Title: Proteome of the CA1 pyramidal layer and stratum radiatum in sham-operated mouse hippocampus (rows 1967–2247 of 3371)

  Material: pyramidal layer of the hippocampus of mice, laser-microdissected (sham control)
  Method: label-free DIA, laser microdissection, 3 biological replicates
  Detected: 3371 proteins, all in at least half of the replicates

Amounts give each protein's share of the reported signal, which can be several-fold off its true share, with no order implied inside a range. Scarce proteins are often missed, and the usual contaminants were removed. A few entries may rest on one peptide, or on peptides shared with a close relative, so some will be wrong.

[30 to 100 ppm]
  Aamdc – Mth938 domain-containing protein [Q8R0P4]
  Abcf3 – ATP-binding cassette sub-family F member 3 [Q8K268]
  Abl2 – Tyrosine-protein kinase ABL2 [Q4JIM5]
  Ablim1 – Actin-binding LIM protein 1 [Q8K4G5]
  Ablim2 – Actin-binding LIM protein 2 [Q8BL65]
  Acad8 – Isobutyryl-CoA dehydrogenase, mitochondrial [Q9D7B6]
  Acad9 – Complex I assembly factor ACAD9, mitochondrial [Q8JZN5]
  Acbd6 – Acyl-CoA-binding domain-containing protein 6 [Q9D061]
  Actr1a – Alpha-centractin [P61164]
  Acyp2 – Acylphosphatase-2 [P56375]
  Adam10 – Disintegrin and metalloproteinase domain-containing protein 10 [O35598]
  Adam11 – Disintegrin and metalloproteinase domain-containing protein 11 [Q9R1V4]
  Adam23 – Disintegrin and metalloproteinase domain-containing protein 23 [Q9R1V7]
  Adprh – ADP-ribosylhydrolase ARH1 [P54923]
  Adsl – Adenylosuccinate lyase [P54822]
  Aff3 – AF4/FMR2 family member 3 [P51827]
  Agap1 – Arf-GAP with GTPase, ANK repeat and PH domain-containing protein 1 [Q8BXK8]
  Agfg2 – Arf-GAP domain and FG repeat-containing protein 2 [Q80WC7]
  Agpat1 – 1-acyl-sn-glycerol-3-phosphate acyltransferase alpha [O35083]
  Ak5 – Adenylate kinase isoenzyme 5 [Q920P5]
  Akt3 – RAC-gamma serine/threonine-protein kinase [Q9WUA6]
  Alad – Delta-aminolevulinic acid dehydratase [P10518]
  Ankib1 – Ankyrin repeat and IBR domain-containing protein 1 [Q6ZPS6]
  Aplp1 – Amyloid beta precursor like protein 1 [Q03157]
  Arhgap32 – Rho GTPase-activating protein 32 [Q811P8]
  Armc6 – Armadillo repeat-containing protein 6 [Q8BNU0]
  Arpin – Arpin [Q9D0A3]
  Asap1 – Arf-GAP with SH3 domain, ANK repeat and PH domain-containing protein 1 [Q9QWY8]
  Atat1 – Alpha-tubulin N-acetyltransferase 1 [Q8K341]
  Atcay – Caytaxin [Q8BHE3]
  Ate1 – Arginyl-tRNA--protein transferase 1 [Q9Z2A5]
  Atp1b3 – Sodium/potassium-transporting ATPase subunit beta-3 [P97370]
  Atp5f1d – ATP synthase F(1) complex subunit delta, mitochondrial [Q9D3D9]
  Bcat2 – Branched-chain-amino-acid aminotransferase, mitochondrial [O35855]
  Bcl11a – BCL11 transcription factor A [Q9QYE3]
  Bcl2l1 – Bcl-2-like protein 1 [Q64373]
  Bcl2l13 – Bcl-2-like protein 13 [P59017]
  Bmerb1 – bMERB domain-containing protein 1 [Q8R1Y2]
  Bola1 – BolA-like protein 1 [Q9D8S9]
  Brsk2 – Serine/threonine-protein kinase BRSK2 [Q69Z98]
  C1qb – Complement C1q subcomponent subunit B [P14106]
  Cacybp – Calcyclin-binding protein [Q9CXW3]
  Calcoco1 – Calcium-binding and coiled-coil domain-containing protein 1 [Q8CGU1]
  Camkk1 – Calcium/calmodulin-dependent protein kinase kinase 1 [Q8VBY2]
  Camsap3 – Calmodulin-regulated spectrin-associated protein 3 [Q80VC9]
  Cat – Catalase [P24270]
  Ccdc177 – Coiled-coil domain-containing protein 177 [Q3UHB8]
  Ccdc22 – Coiled-coil domain-containing protein 22 [Q9JIG7]
  Ccdc6 – Coiled-coil domain-containing protein 6 [D3YZP9]
  Cdc5l – Cell division cycle 5-like protein [Q6A068]
  Cdh11 – Cadherin-11 [P55288]
  Cdkl5 – Cyclin-dependent kinase-like 5 [Q3UTQ8]
  Cdv3 – Protein CDV3 [Q4VAA2]
  Cep170 – Centrosomal protein of 170 kDa [Q6A065]
  Cfdp1 – Craniofacial development protein 1 [O88271]
  Chd4 – Chromodomain-helicase-DNA-binding protein 4 [Q6PDQ2]
  Chkb – Choline/ethanolamine kinase [O55229]
  Chm – Rab proteins geranylgeranyltransferase component A 1 [Q9QXG2]
  Chn1 – N-chimaerin [Q91V57]
  Chp1 – Calcineurin B homologous protein 1 [P61022]
  Clpb – Mitochondrial disaggregase [Q60649]
  Cluh – Clustered mitochondria protein homolog [Q5SW19]
  Clvs1 – Clavesin-1 [Q9D4C9]
  Clybl – Citramalyl-CoA lyase, mitochondrial [Q8R4N0]
  Cnbp – CCHC-type zinc finger nucleic acid binding protein [P53996]
  Cnr1 – Cannabinoid receptor 1 [P47746]
  Coa3 – Cytochrome c oxidase assembly factor 3 homolog, mitochondrial [Q9D2R6]
  Col4a4 – Collagen alpha-4(IV) chain [Q9QZR9]
  Comt – Catechol O-methyltransferase [O88587]
  Cpd – Carboxypeptidase D [O89001]
  Cpne4 – Copine-4 [Q8BLR2]
  Creld1 – Protein disulfide isomerase Creld1 [Q91XD7]
  Crkl – Crk-like protein [P47941]
  Crtac1 – Cartilage acidic protein 1 [Q8R555]
  Cryz – Quinone oxidoreductase [P47199]
  Cryzl1 – Quinone oxidoreductase-like protein 1 [Q921W4]
  Csnk1e – Casein kinase I isoform epsilon [Q9JMK2]
  Csnk2a1 – Casein kinase II subunit alpha [Q60737]
  Csrp1 – Cysteine and glycine-rich protein 1 [P97315]
  Cstf2 – Cleavage stimulation factor subunit 2 [Q8BIQ5]
  Ctsb – Cathepsin B [P10605]
  Cul2 – Cullin-2 [Q9D4H8]
  Cyb5r1 – NADH-cytochrome b5 reductase 1 [Q9DB73]
  Cyp46a1 – Cholesterol 24-hydroxylase [Q9WVK8]
  Ddx46 – Probable ATP-dependent RNA helicase DDX46 [Q569Z5]
  Denr – Density-regulated protein [Q9CQJ6]
  Dhodh – Dihydroorotate dehydrogenase (quinone), mitochondrial [O35435]
  Dlgap2 – Disks large-associated protein 2 [Q8BJ42]
  Dmwd – Dystrophia myotonica WD repeat-containing protein [Q08274]
  Dnaja3 – DnaJ homolog subfamily A member 3, mitochondrial [Q99M87]
  Dnaja4 – DnaJ homolog subfamily A member 4 [Q9JMC3]
  Dnajc5 – DnaJ homolog subfamily C member 5 [P60904]
  Dpy30 – Protein dpy-30 homolog [Q99LT0]
  Drg1 – Developmentally-regulated GTP-binding protein 1 [P32233]
  Dtymk – Thymidylate kinase [P97930]
  Dync1li2 – Cytoplasmic dynein 1 light intermediate chain 2 [Q6PDL0]
  Eea1 – Early endosome antigen 1 [Q8BL66]
  Efl1 – Elongation factor-like GTPase 1 [Q8C0D5]
  Efr3b – Protein EFR3 homolog B [Q6ZQ18]
  Eif2b5 – Translation initiation factor eIF2B subunit epsilon [Q8CHW4]
  Eif3h – Eukaryotic translation initiation factor 3 subunit H [Q91WK2]
  Eif4g3 – Eukaryotic translation initiation factor 4 gamma 3 [Q80XI3]
  Elavl2 – ELAV-like protein 2 [Q60899]
  Emc3 – ER membrane protein complex subunit 3 [Q99KI3]
  Emd – Emerin [O08579]
  Exoc7 – Exocyst complex component 7 [O35250]
  Exog – Nuclease EXOG, mitochondrial [Q8C163]
  Fah – Fumarylacetoacetase [P35505]
  Fahd2a – Oxaloacetate tautomerase Fahd2a, mitochondrial [Q3TC72]
  Fam168a – Protein FAM168A [Q8BGZ2]
  Fam171a2 – Protein FAM171A2 [A2A699]
  Fbxo22 – F-box only protein 22 [Q78JE5]
  Fcsk – L-fucose kinase [Q7TMC8]
  Fgf13 – Fibroblast growth factor 13 [P70377]
  Fkbp3 – Peptidyl-prolyl cis-trans isomerase FKBP3 [Q62446]
  Flna – Filamin-A [Q8BTM8]
  Gabrg2 – Gamma-aminobutyric acid receptor subunit gamma-2 [P22723]
  Ggct – Gamma-glutamylcyclotransferase [Q9D7X8]
  Glrx – Glutaredoxin-1 [Q9QUH0]
  Gns – N-acetylglucosamine-6-sulfatase [Q8BFR4]
  Gpx4 – Phospholipid hydroperoxide glutathione peroxidase GPX4 [O70325]
  Grk2 – Beta-adrenergic receptor kinase 1 [Q99MK8]
  Gsr – Glutathione reductase, mitochondrial [P47791]
  H1-1 – Histone H1.1 [P43275]
  Hdgfl2 – Hepatoma-derived growth factor-related protein 2 [Q3UMU9]
  Hnrnpf – Heterogeneous nuclear ribonucleoprotein F [Q9Z2X1]
  Hsd17b4 – Peroxisomal multifunctional enzyme type 2 [P51660]
  Hspg2 – Basement membrane-specific heparan sulfate proteoglycan core protein [Q05793]
  Htatsf1 – 17S U2 SnRNP complex component HTATSF1 [Q8BGC0]
  Iglon5 – IgLON family member 5 [Q8HW98]
  Ilf3 – Interleukin enhancer-binding factor 3 [Q9Z1X4]
  Impact – Protein IMPACT [O55091]
  Isca2 – Iron-sulfur cluster assembly 2 homolog, mitochondrial [Q9DCB8]
  Itsn2 – Intersectin-2 [Q9Z0R6]
  Katnb1 – Katanin p80 WD40 repeat-containing subunit B1 [Q8BG40]
  Kcnma1 – Calcium-activated potassium channel subunit alpha-1 [Q08460]
  Kctd21/Kctd1 – BTB/POZ domain-containing protein KCTD21 [Q3URF8]
  Kpna1 – Importin subunit alpha-5 [Q60960]
  Lman2 – Vesicular integral-membrane protein VIP36 [Q9DBH5]
  Lman2l – VIP36-like protein [P59481]
  Lrpap1 – Alpha-2-macroglobulin receptor-associated protein [P55302]
  Lrrc20 – Leucine-rich repeat-containing protein 20 [Q8CI70]
  Luc7l2 – Putative RNA-binding protein Luc7-like 2 [Q7TNC4]
  Maob – Amine oxidase [flavin-containing] B [Q8BW75]
  Map4k3 – Mitogen-activated protein kinase kinase kinase kinase 3 [Q99JP0]
  Map7d2 – MAP7 domain-containing protein 2 [A2AG50]
  Mcrip1 – Mapk-regulated corepressor-interacting protein 1 [Q3UGS4]
  Megf9 – Multiple epidermal growth factor-like domains protein 9 [Q8BH27]
  Mfap1a/Mfap1b – Microfibrillar-associated protein 1A [C0HKD8]
  Mogs – Mannosyl-oligosaccharide glucosidase [Q80UM7]
  Mpc1 – Mitochondrial pyruvate carrier 1 [P63030]
  Mrpl12 – Large ribosomal subunit protein bL12m [Q9DB15]
  Mrpl15 – Large ribosomal subunit protein uL15m [Q9CPR5]
  Mrpl37 – Large ribosomal subunit protein mL37 [Q921S7]
  Mrps27 – Small ribosomal subunit protein mS27 [Q8BK72]
  Msn – Moesin [P26041]
  Msra – Mitochondrial peptide methionine sulfoxide reductase [Q9D6Y7]
  Mta1 – Metastasis-associated protein MTA1 [Q8K4B0]
  Myg1 – MYG1 exonuclease [Q9JK81]
  Naa50 – N-alpha-acetyltransferase 50 [Q6PGB6]
  Naaa – N-acylethanolamine-hydrolyzing acid amidase [Q9D7V9]
  Ncald – Neurocalcin-delta [Q91X97]
  Ncstn – Nicastrin [P57716]
  Ndel1 – Nuclear distribution protein nudE-like 1 [Q9ERR1]
  Ndufaf2 – NADH dehydrogenase [ubiquinone] 1 alpha subcomplex assembly factor 2 [Q59J78]
  Ndufv2 – NADH dehydrogenase [ubiquinone] flavoprotein 2, mitochondrial [Q9D6J6]
  Necab2 – N-terminal EF-hand calcium-binding protein 2 [Q91ZP9]
  Nedd4l – E3 ubiquitin-protein ligase NEDD4-like [Q8CFI0]
  Neo1 – Neogenin [P97798]
  Nf1 – Neurofibromin [Q04690]
  Nid1 – Nidogen-1 [P10493]
  Nploc4 – Nuclear protein localization protein 4 homolog [P60670]
  Nrp1 – Neuropilin-1 [P97333]
  Nrp2 – Neuropilin-2 [O35375]
  Nudt16 – U8 snoRNA-decapping enzyme [Q6P3D0]
  Nup93 – Nuclear pore complex protein Nup93 [Q8BJ71]
  Ostf1 – Osteoclast-stimulating factor 1 [Q62422]
  Oxsr1 – Serine/threonine-protein kinase OSR1 [Q6P9R2]
  Pdap1 – 28 kDa heat- and acid-stable phosphoprotein [Q3UHX2]
  Pdcd5 – Programmed cell death protein 5 [P56812]
  Pde4d – 3',5'-cyclic-AMP phosphodiesterase 4D [Q01063]
  Pgam5 – Serine/threonine-protein phosphatase PGAM5, mitochondrial [Q8BX10]
  Pgm3 – Phosphoacetylglucosamine mutase [Q9CYR6]
  Phf5a – PHD finger-like domain-containing protein 5A [P83870]
  Pigs – GPI-anchor transamidase component PIGS [Q6PD26]
  Plcl2 – Inactive phospholipase C-like protein 2 [Q8K394]
  Pnp – Purine nucleoside phosphorylase [P23492]
  Pnpla8 – Calcium-independent phospholipase A2-gamma [Q8K1N1]
  Ppm1f – Protein phosphatase 1F [Q8CGA0]
  Ppp6r3 – Serine/threonine-protein phosphatase 6 regulatory subunit 3 [Q922D4]
  Ppt1 – Palmitoyl-protein thioesterase 1 [O88531]
  Prepl – Prolyl endopeptidase-like [Q8C167]
  Prpf6 – Pre-mRNA-processing factor 6 [Q91YR7]
  Prpsap2 – Phosphoribosyl pyrophosphate synthase-associated protein 2 [Q8R574]
  Prxl2b – Prostamide/prostaglandin F synthase [Q9DB60]
  Psmd12 – 26S proteasome non-ATPase regulatory subunit 12 [Q9D8W5]
  Ptgr2 – Prostaglandin reductase 2 [Q8VDQ1]
  Ptk2 – Focal adhesion kinase 1 [P34152]
  Ptpmt1 – Phosphatidylglycerophosphatase and protein-tyrosine phosphatase 1 [Q66GT5]
  Ptpn23 – Tyrosine-protein phosphatase non-receptor type 23 [Q6PB44]
  Ptpre – Receptor-type tyrosine-protein phosphatase epsilon [P49446]
  Puf60 – Poly(U)-binding-splicing factor PUF60 [Q3UEB3]
  Pum1 – Pumilio homolog 1 [Q80U78]
  Purg – Purine-rich element-binding protein gamma [Q8R4E6]
  Pym1 – Partner of Y14 and mago [Q8CHP5]
  Rab3gap1 – Rab3 GTPase-activating protein catalytic subunit [Q80UJ7]
  Rangap1 – Ran GTPase-activating protein 1 [P46061]
  Rbbp9 – Serine hydrolase RBBP9 [O88851]
  Rcc1 – Regulator of chromosome condensation [Q8VE37]
  Rem2 – GTP-binding protein REM 2 [Q8VEL9]
  Rin1 – Ras and Rab interactor 1 [Q921Q7]
  Ripor1 – Rho family-interacting cell polarization regulator 1 [Q68FE6]
  Rnf214 – RING finger protein 214 [Q8BFU3]
  Rtn4r – Reticulon-4 receptor [Q99PI8]
  Rtn4rl2 – Reticulon-4 receptor-like 2 [Q7M6Z0]
  Sart3 – Spliceosome associated factor 3, U4/U6 recycling protein [Q9JLI8]
  Scg2 – Secretogranin-2 [Q03517]
  Sec11a – Signal peptidase complex catalytic subunit SEC11A [Q9R0P6]
  Sec14l2 – SEC14-like protein 2 [Q99J08]
  Selenbp1/Selenbp2 – Methanethiol oxidase [P17563]
  Sema4b – Semaphorin-4B [Q62179]
  Septin4 – Septin-4 [P28661]
  Sez6l – Seizure 6-like protein [Q6P1D5]
  Sf1 – Splicing factor 1 [Q64213]
  Sf3b6 – Splicing factor 3B subunit 6 [P59708]
  Sh2b1 – SH2B adapter protein 1 [Q91ZM2]
  Shroom2 – Protein Shroom2 [A2ALU4]
  Sirt5 – NAD-dependent protein deacylase sirtuin-5, mitochondrial [Q8K2C6]
  Slc22a17 – Solute carrier family 22 member 17 [Q9D9E0]
  Slc2a3 – Solute carrier family 2, facilitated glucose transporter member 3 [P32037]
  Slc7a8 – Large neutral amino acids transporter small subunit 2 [Q9QXW9]
  Slirp – SRA stem-loop-interacting RNA-binding protein, mitochondrial [Q9D8T7]
  Smarce1 – SWI/SNF-related matrix-associated actin-dependent regulator of chromatin subfamily E member 1 [O54941]
  Snap29 – Synaptosomal-associated protein 29 [Q9ERB0]
  Snph – Syntaphilin [Q80U23]
  Snrpb2 – U2 small nuclear ribonucleoprotein B'' [Q9CQI7]
  Snrpc – U1 small nuclear ribonucleoprotein C [Q62241]
  Snrpd1 – Small nuclear ribonucleoprotein Sm D1 [P62315]
  Snw1 – SNW domain-containing protein 1 [Q9CSN1]
  Sorl1 – Sortilin-related receptor [O88307]
  Spcs2 – Signal peptidase complex subunit 2 [Q9CYN2]
  Specc1 – Cytospin-B [Q5SXY1]
  Srp68 – Signal recognition particle subunit SRP68 [Q8BMA6]
  Stk39 – STE20/SPS1-related proline-alanine-rich protein kinase [Q9Z1W9]
  Strip2 – Striatin-interacting proteins 2 [Q8C9H6]
  Stub1 – E3 ubiquitin-protein ligase CHIP [Q9WUD1]
  Syn3 – Synapsin-3 [Q8JZP2]
  Syne1 – Nesprin-1 [Q6ZWR6]
  Syt7 – Synaptotagmin-7 [Q9R0N7]
  Tacc1 – Transforming acidic coiled-coil-containing protein 1 [Q6Y685]
  Tanc1 – Protein TANC1 [Q0VGY8]
  Thrap3 – Thyroid hormone receptor-associated protein 3 [Q569Z6]
  Tmem167a – Protein kish-A [Q9CR64]
  Tmem33 – Transmembrane protein 33 [Q9CR67]
  Tmem65 – Transmembrane protein 65 [Q4VAE3]
  Tnik – Traf2 and NCK-interacting protein kinase [P83510]
  Tpm4 – Tropomyosin alpha-4 chain [Q6IRU2]
  Trap1 – Heat shock protein 75 kDa, mitochondrial [Q9CQN1]
  Trappc9 – Trafficking protein particle complex subunit 9 [Q3U0M1]
  Trim32 – E3 ubiquitin-protein ligase TRIM32 [Q8CH72]
  Trio – Triple functional domain protein [Q0KL02]
  Ttll12 – Tubulin--tyrosine ligase-like protein 12 [Q3UDE2]
  U2af1l4 – Splicing factor U2AF 26 kDa subunit [Q8BGJ9]
  Uba2 – SUMO-activating enzyme subunit 2 [Q9Z1F9]
  Uba3 – NEDD8-activating enzyme E1 catalytic subunit [Q8C878]
  Ube2d1 – Ubiquitin-conjugating enzyme E2 D1 [P61080]
  Ubxn1 – UBX domain-containing protein 1 [Q922Y1]
  Uchl5 – Ubiquitin carboxyl-terminal hydrolase isozyme L5 [Q9WUP7]
  Uckl1 – Uridine-cytidine kinase-like 1 [Q91YL3]
  Ufl1 – E3 UFM1-protein ligase 1 [Q8CCJ3]
  Uggt1 – UDP-glucose:glycoprotein glucosyltransferase 1 [Q6P5E4]
  Usp11 – Ubiquitin carboxyl-terminal hydrolase 11 [Q99K46]
  Vac14 – Protein VAC14 homolog [Q80WQ2]
  Vcpip1 – Deubiquitinating protein VCPIP1 [Q8CDG3]
  Vps13c – Intermembrane lipid transfer protein VPS13C [Q8BX70]
  Vps50 – Syndetin [Q8CI71]
  Vti1b – Vesicle transport through interaction with t-SNAREs homolog 1B [O88384]
  Wdr47 – WD repeat-containing protein 47 [Q8CGF6]
  Xkr4 – XK-related protein 4 [Q5GH67]
  Ythdf1 – YTH domain-containing family protein 1 [P59326]
  Znrd2 – Protein ZNRD2 [P56873]